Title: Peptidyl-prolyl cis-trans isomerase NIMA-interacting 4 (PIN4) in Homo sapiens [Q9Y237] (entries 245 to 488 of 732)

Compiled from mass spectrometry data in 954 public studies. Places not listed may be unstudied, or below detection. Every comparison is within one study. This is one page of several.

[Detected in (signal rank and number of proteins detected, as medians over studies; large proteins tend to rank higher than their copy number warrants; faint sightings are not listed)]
exocrine pancreas | no. 2200 of 5800 (2 studies, 1300 to 3100)
cancer-associated fibroblasts | no. 2400 of 6700 (2 studies, 2200 to 2500)
kidney endothelial cells | no. 2700 of 8500 (1 study)
UMRC-2 cells | no. 1400 of 2400 (1 study)
HCT-15 cells | no. 2200 of 5900 (2 studies, 1100 to 3300)
SIG-M5 cells | no. 2200 of 5800 (1 study)
RPTEC/TERT1 cells | no. 1700 of 3300 (2 studies, 1300 to 2000)
T cells | no. 1800 of 4000 (7 studies, 700 to 2400)
peripheral blood leukocytes | no. 1900 of 4100 (1 study)
brain endothelial cells | no. 2700 of 8500 (1 study)
AGS cells | no. 2100 of 5300 (3 studies, 2000 to 5000)
skin organoid epidermis | no. 2500 of 7100 (1 study)
colon organoids | no. 2500 of 7500 (1 study)
osteoblasts | no. 2500 of 7100 (1 study)
patient-derived glioblastoma cells | no. 1900 of 4100 (1 study)
CD8+ T cells | no. 1400 of 2400 (2 studies, 1300 to 1600)
OCI-AML3 cells | no. 2000 of 4300 (3 studies, 1800 to 2800)
SK-HEP-1 cells | no. 1800 of 3600 (1 study)
bone marrow mesenchymal stem cells | no. 2500 of 7100 (1 study)
MFM223 and MDA-MB-231 cells | no. 2500 of 6900 (1 study)
HCT116 cells | no. 2300 of 5700 (27 studies, middle half 1900 to 2900)
monocytes | no. 1700 of 3100 (2 studies, 1300 to 2000)
HT-1080 cells | no. 2100 of 5000 (5 studies, 1700 to 5300)
Kasumi-1 cells | no. 2000 of 4500 (3 studies, 1900 to 2600)
Huh7 cells | no. 2600 of 7400 (9 studies, middle half 1600 to 2900)
T47D cells | no. 2100 of 4800 (5 studies, 900 to 2900)
fibroblasts (Homo sapiens with human cytomegalovirus) | no. 2500 of 6600 (1 study)
regulatory T cells | no. 1700 of 3100 (1 study)
NALM-6 cells | no. 2700 of 8100 (1 study)
lung endothelial cells | no. 2800 of 8500 (1 study)
primary hepatocytes | no. 2200 of 5400 (2 studies, 2000 to 2500)
PNT1A cells | no. 2200 of 5300 (1 study)
blood platelets | no. 1900 of 4100 (1 study)
bladder cancer cell lines | no. 2100 of 4900 (1 study)
LP-1 cells | no. 2700 of 8100 (1 study)
AML cells | no. 2300 of 5800 (4 studies, 1500 to 3200)
HUVEC | no. 2400 of 6300 (6 studies, 1200 to 3600)
NB4 cells | no. 2100 of 4900 (2 studies, 2100 to 2200)
podocytes | no. 1700 of 2900 (1 study)
coronary artery endothelial cells | no. 2100 of 4700 (3 studies, 1600 to 2200)
CD3+ T cells | no. 1700 of 3100 (1 study)
HL-60 cells | no. 2300 of 5700 (3 studies, 1900 to 3000)
spleen | no. 1800 of 3200 (1 study)
peripheral blood mononuclear cells | no. 2400 of 6100 (4 studies, 1800 to 2800)
iPSC-derived astrocytes (Homo sapiens with JC polyomavirus) | no. 2700 of 7600 (1 study)
MDA-MB-468 cells | no. 2300 of 5400 (4 studies, 1500 to 2700)
THP-1 macrophages | no. 2300 of 5500 (5 studies, 2200 to 2800)
trophoblast stem cells | no. 2300 of 5200 (2 studies, 1800 to 2700)
skeletal muscle fibers | no. 1400 of 2000 (1 study)
bone marrow mesenchymal progenitor cells | no. 1800 of 3500 (1 study)
iPSC-derived astrocytes | no. 2600 of 6900 (2 studies, 1700 to 3500)
liver | no. 2200 of 4800 (11 studies, middle half 1600 to 2500)
conventional CD4+ T cells | no. 1700 of 3000 (1 study)
low-density neutrophils | no. 1800 of 3200 (1 study)
KMS-34 cells | no. 2100 of 4700 (1 study)
memory T cells | no. 2400 of 5500 (1 study)
LM3 cells | no. 2300 of 5300 (1 study)
SD-1 cells | no. 2400 of 5700 (1 study)
esophagus | no. 2400 of 5800 (3 studies, 1200 to 2800)
MCF10A cells | no. 2600 of 6800 (6 studies, 1200 to 3900)
SK-MEL-28 cells | no. 3300 of 11000 (1 study)
ABC-1 cells | no. 1800 of 3300 (1 study)
dermal lymphatic endothelial cells | no. 2200 of 4600 (1 study)
cardiac organoids | no. 2600 of 6600 (1 study)
frontal cortex | no. 2400 of 5500 (2 studies, 2000 to 2700)
iPSC-derived myoblasts | no. 2400 of 5700 (1 study)
DLD-1 cells | no. 2000 of 3800 (7 studies, 1200 to 2400)
induced neurons | no. 2800 of 7600 (3 studies, 1300 to 4500)
naive T cells | no. 2400 of 5400 (1 study)
U937 cells | no. 2400 of 5400 (6 studies, 1900 to 2900)
synovial fibroblasts | no. 2100 of 4100 (2 studies, 970 to 3200)
HD-MB03 cells | no. 2100 of 4300 (2 studies, 1800 to 2400)
BT-549 cells | no. 2700 of 7000 (3 studies, 1300 to 3300)
N/TERT keratinocytes | no. 2200 of 4700 (1 study)
MKL-1 cells (Homo sapiens with Merkel cell polyomavirus) | no. 2000 of 3900 (1 study)
hepatocytes | no. 2000 of 3700 (4 studies, 1800 to 2500)
Hs 766T cells | no. 1700 of 2700 (1 study)
cytotrophoblast progenitor cells | no. 1800 of 2900 (1 study)
SNU-C5 cells (Homo sapiens with Escherichia coli) | no. 3100 of 9100 (1 study)
pancreas | no. 2600 of 6200 (3 studies, 1300 to 3300)
ECRF24 cells | no. 1900 of 3300 (1 study)
embryoid bodies | no. 2800 of 7200 (1 study)
LS180 cells | no. 3500 of 11000 (1 study)
pericytes | no. 2700 of 6500 (1 study)
AMO-1 cells | no. 2100 of 3900 (2 studies, 1800 to 2400)
hepatocyte spheroids | no. 1900 of 3200 (1 study)
PEER cells | no. 1900 of 3400 (1 study)
A673 cells | no. 2600 of 5900 (2 studies, 2000 to 3100)
OCI-AML5 cells | no. 2600 of 5900 (1 study)
breast tumor | no. 2200 of 4500 (4 studies, 1900 to 2600)
colorectal adenoma | no. 2400 of 5200 (2 studies, 1700 to 3200)
SNU-C5 cells | no. 3000 of 8000 (1 study)
cultured adipocytes | no. 2600 of 6000 (1 study)
OECM-1 cells | no. 2800 of 6700 (1 study)
HPNE cells | no. 2400 of 4900 (1 study)
cortical plate | no. 1700 of 2600 (1 study)
lung | no. 2900 of 7300 (4 studies, 1600 to 3800)
KURAMOCHI cells | no. 2500 of 5100 (1 study)
Caki-1 cells | no. 2000 of 3400 (1 study)
choroid plexus organoids | no. 2700 of 6300 (1 study)
nasal epithelium ALI culture | no. 2300 of 4300 (1 study)
cerebral cortex | no. 2700 of 6200 (2 studies, 1900 to 3500)
neuroepithelial stem cells | no. 2000 of 3200 (1 study)
pancreatic duct-like organoids | no. 2500 of 5200 (2 studies, 2200 to 2800)
SUM159PT cells | no. 2800 of 6400 (2 studies, 1900 to 3700)
MEG-01 cells | no. 3000 of 7300 (2 studies, 2500 to 3500)
MOLT-4 cells | no. 2600 of 5600 (2 studies, 2000 to 3200)
PL45 cells | no. 1700 of 2500 (1 study)
prostate cancer organoids | no. 2900 of 7100 (1 study)
glioblastoma stem cells | no. 2000 of 3400 (1 study)
intrahepatic cholangiocarcinoma cell lines | no. 1800 of 2700 (1 study)
SF188 cells | no. 1800 of 2800 (1 study)
prostate cancer cells | no. 3200 of 8400 (2 studies, 2300 to 4100)
KG-1a cells | no. 2700 of 6000 (1 study)
prefrontal cortex | no. 2500 of 5100 (2 studies, 1100 to 3900)
melanoma | no. 3000 of 7300 (3 studies, 1600 to 4600)
thoracic aorta | no. 2900 of 6800 (1 study)
pancreatic ductal adenocarcinoma xenograft (Homo sapiens with Mus musculus) | no. 1900 of 2800 (1 study)
subcutaneous adipose tissue | no. 2400 of 4800 (2 studies, 2200 to 2600)
RH36 cells | no. 2300 of 4300 (1 study)
PeTa cells | no. 2100 of 3700 (1 study)
induced hepatocytes | no. 2700 of 5900 (1 study)
MIA PaCa-2 cells | no. 2800 of 6100 (8 studies, middle half 2500 to 3100)
iPSC-derived cardiac cells | no. 2900 of 6800 (1 study)
KYSE-270 cells | no. 3200 of 8300 (1 study)
VCaP cells | no. 2800 of 6300 (2 studies, 2200 to 3400)
HCC1937 cells | no. 2300 of 4100 (1 study)
LOUCY cells | no. 2100 of 3600 (1 study)
Caco-2 cells | no. 2400 of 4500 (3 studies, 1100 to 3100)
Huh7 cells (Homo sapiens with MERS coronavirus) | no. 2900 of 6900 (1 study)
blood neutrophils | no. 2300 of 4300 (4 studies, 2000 to 2400)
cultured cancer cells | no. 3300 of 8300 (1 study)
THP-1 macrophages (Homo sapiens with Vaccinia virus) | no. 3000 of 7200 (1 study)
HPAC cells | no. 2800 of 6100 (1 study)
KG-1 cells | no. 2800 of 6000 (1 study)
C3A cells | no. 2100 of 3400 (1 study)
HFFF2 cells (Homo sapiens with Human betaherpesvirus 5) | no. 3000 of 6800 (1 study)
pluripotent stem cell-derived neurons | no. 2300 of 4100 (1 study)
OCI cells | no. 1800 of 2600 (1 study)
OKF6/TERT1 cells | no. 2300 of 4100 (1 study)
BT-20 cells | no. 2800 of 6000 (2 studies, 1300 to 4300)
coronary artery smooth muscle cells | no. 2300 of 4000 (1 study)
KBM-7 cells | no. 3100 of 7500 (1 study)
EGI-1 cells | no. 2700 of 5800 (1 study)
renal proximal tubular epithelial cells (Homo sapiens with BK polyomavirus) | no. 2900 of 6400 (1 study)
WPMY-1 cells | no. 2000 of 3100 (1 study)
heart | no. 2300 of 4200 (1 study)
HPB-ALL cells | no. 2100 of 3200 (1 study)
SET-2 cells | no. 2800 of 5900 (1 study)
SW48 cells | no. 2100 of 3400 (1 study)
brain | no. 2700 of 5500 (2 studies, 2100 to 3300)
MRC-5 cells | no. 2800 of 5900 (1 study)
JeKo-1 cells | no. 2700 of 5500 (1 study)
bone marrow plasma cells | no. 2500 of 4900 (2 studies, 1800 to 3300)
lung adenocarcinoma cells | no. 3100 of 7100 (2 studies, 2200 to 4000)
iPSC-derived neurons | no. 3000 of 6900 (5 studies, 2300 to 4500)
cancer cell lines | no. 3000 of 6900 (2 studies, 1700 to 4400)
MRC-5 cells (Homo sapiens with Simian adenovirus Y25 with Severe acute respiratory syndrome coronavirus 2) | no. 2800 of 5900 (1 study)
HMEC-1 cells | no. 2100 of 3300 (1 study)
JHOC-5 cells | no. 3000 of 6900 (2 studies, 2100 to 4000)
skin fibroblasts | no. 2500 of 4500 (5 studies, 1300 to 2600)
cartilage chondrocytes | no. 2000 of 3100 (1 study)
iPSC-derived cortical neurons | no. 2700 of 5500 (2 studies, 2500 to 2900)
SW480 and SW620 cells | no. 2200 of 3700 (1 study)
UT-7 cells | no. 2800 of 5900 (1 study)
testis | no. 2800 of 5700 (1 study)
dermal fibroblasts | no. 2700 of 5300 (6 studies, 2000 to 3300)
nasal epithelium ALI culture (Homo sapiens with Severe acute respiratory syndrome coronavirus 2) | no. 2400 of 4300 (1 study)
THP-1 cells | no. 2900 of 6100 (10 studies, middle half 2600 to 3500)
fibroblasts | no. 3100 of 7000 (4 studies, 2500 to 4300)
OVCAR-8 cells | no. 2900 of 6300 (2 studies, 2600 to 3300)
liver endothelial cells | no. 3400 of 8400 (1 study)
A549 cells (Homo sapiens with Human adenovirus C serotype 5) | no. 2800 of 5600 (1 study)
Caki-2 cells | no. 2100 of 3300 (1 study)
cortical organoids | no. 2600 of 4900 (3 studies, 2200 to 3600)
keratinocytes | no. 2400 of 4100 (6 studies, 1500 to 2600)
trophectoderm-like cells | no. 3500 of 8600 (1 study)
glioblastoma cells | no. 3100 of 6800 (4 studies, 1400 to 4000)
mature monocyte-derived dendritic cells (Homo sapiens with human herpesvirus 1) | no. 2300 of 3800 (1 study)
bone marrow mesenchymal stromal cells | no. 2900 of 5800 (1 study)
iPSC-derived midbrain progenitor cells | no. 3100 of 6700 (1 study)
Ewing sarcoma xenograft tumors (Homo sapiens with Mus musculus) | no. 2800 of 5600 (1 study)
ALL-SIL cells | no. 2200 of 3300 (1 study)
HFFF-TERT fibroblasts (Homo sapiens with Vaccinia virus) | no. 3100 of 6900 (2 studies, 2900 to 3300)
peripheral blood leukemia cells | no. 2800 of 5600 (3 studies, 2800 to 3200)
patient-derived tumoroids | no. 3100 of 6600 (1 study)
ChiPS4 cells | no. 2400 of 3900 (1 study)
BJ-5ta cells | no. 3100 of 6400 (1 study)
renal proximal tubular epithelial cells | no. 3100 of 6400 (1 study)
22Rv1 cells | no. 2700 of 5100 (9 studies, middle half 1900 to 2900)
HFFF-TERT fibroblasts | no. 3200 of 6900 (2 studies, 3100 to 3300)
pancreatic neuroendocrine neoplasm | no. 3200 of 7000 (1 study)
lung tumor | no. 3200 of 6800 (2 studies, 3100 to 3300)
SUP-T1 cells | no. 2200 of 3100 (1 study)
ARPE-19 cells | no. 3100 of 6600 (2 studies, 2800 to 3500)
monocyte-derived macrophages | no. 2900 of 5700 (4 studies, 1900 to 4000)
cardiac endothelial cells | no. 3600 of 8400 (1 study)
white matter | no. 2400 of 3600 (1 study)
NLF cells | no. 2400 of 3600 (1 study)
high-grade glioma | no. 2700 of 4600 (1 study)
RC-K8 cells | no. 3500 of 7800 (1 study)
colon | no. 3000 of 5800 (2 studies, 2800 to 3200)
aortic endothelial cells | no. 3100 of 6100 (2 studies, 2300 to 3900)
OMM2.5 cells | no. 2300 of 3400 (1 study)
thyroid gland | no. 2600 of 4100 (2 studies, 2500 to 2600)
cervical squamous cell carcinoma cells | no. 3200 of 6300 (1 study)
GP2d cells | no. 3200 of 6200 (1 study)
kidney cortex | no. 3200 of 6200 (1 study)
stratum corneum | no. 2400 of 3500 (1 study)
differentiated neural progenitor cells | no. 3100 of 5900 (1 study)
dermal microvascular endothelial cells | no. 3300 of 6700 (2 studies, 2500 to 4100)
colon goblet cells | no. 3300 of 6800 (1 study)
mature monocyte-derived dendritic cells | no. 2500 of 3800 (1 study)
Huh7 cells (Homo sapiens with SARS coronavirus) | no. 3300 of 6500 (1 study)
DAOY cells | no. 3100 of 5900 (2 studies, 2600 to 3700)
Caco-2 cells (Homo sapiens with Severe acute respiratory syndrome coronavirus 2) | no. 2900 of 5100 (4 studies, 2400 to 3100)
low-grade serous ovarian carcinoma cell lines | no. 3000 of 5500 (1 study)
SKM-1 cells | no. 3200 of 6000 (1 study)
SeAx cells | no. 2400 of 3500 (1 study)
CCRF-CEM cells | no. 2500 of 3600 (1 study)
OCI-AML2 cells | no. 3000 of 5200 (2 studies, 2900 to 3100)
TT cells | no. 3700 of 8100 (1 study)
pancreatic islets | no. 3100 of 5800 (2 studies, 2100 to 4200)
anterior lens capsule | no. 3000 of 5500 (1 study)
EOL-1 cells | no. 3200 of 5900 (1 study)
SaOS-2 cells | no. 3000 of 5400 (2 studies, 2500 to 3600)
aortic valve | no. 2600 of 3800 (1 study)
iPSC-derived macrophages | no. 3500 of 7200 (2 studies, 2600 to 4500)
kidney tubular epithelial cells | no. 4000 of 9200 (1 study)
iPSC-derived microglia | no. 3400 of 6700 (2 studies, 3200 to 3600)
ERα-CALUX cells | no. 2900 of 4700 (1 study)
DKFZ-BT66 cells | no. 3200 of 5700 (1 study)
blastocyst | no. 3200 of 5800 (1 study)
MEL202 R625G-DEG cells | no. 3800 of 7900 (1 study)
blood outgrowth endothelial cells | no. 3900 of 8300 (1 study)
PL-21 cells | no. 3200 of 5700 (1 study)
monocyte-derived mature dendritic cells (Homo sapiens with Human alphaherpesvirus 1) | no. 2700 of 3900 (1 study)
exocrine pancreas parenchyma | no. 3300 of 5900 (1 study)
synovial membrane | no. 3600 of 7000 (1 study)
mesangial cells | no. 3600 of 6800 (1 study)
acute myeloid leukemia cells | no. 2800 of 4300 (1 study)
skin | no. 3100 of 5000 (2 studies, 3000 to 3100)
A2780 cells | no. 3400 of 6100 (2 studies, 2400 to 4400)
NCI-H1568 cells | no. 3700 of 7200 (1 study)